## Caenorhabditis elegans CELE_Y71H2AM.2 – Phosphatidylinositol-4,5-bisphosphate 4-phosphatase

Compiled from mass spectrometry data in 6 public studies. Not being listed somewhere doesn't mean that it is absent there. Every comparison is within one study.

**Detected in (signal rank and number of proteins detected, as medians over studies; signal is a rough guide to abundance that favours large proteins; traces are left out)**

- dauer larva; #2100 of 3100 (1 study)
- whole body; #3200 of 5100 (2 studies, 3000 to 3400)
- whole animal; #3900 of 6000 (1 study)

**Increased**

- ufd-3 mutant vs wild type, in whole Caenorhabditis elegans worms: 1.8x (n=3)
- cisplatin (300 ug/ml, 6 h) vs untreated, in sek-1 mutants, in 1-day-old adult Caenorhabditis elegans sek-1 mutant worms: 1.6x (n=4)

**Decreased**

- added Sip1 vs no added chaperone, in insoluble fraction of lysate from non-synchronized hsp-17 deletion Caenorhabditis elegans heated at 37 °C: 1.9x (n=4)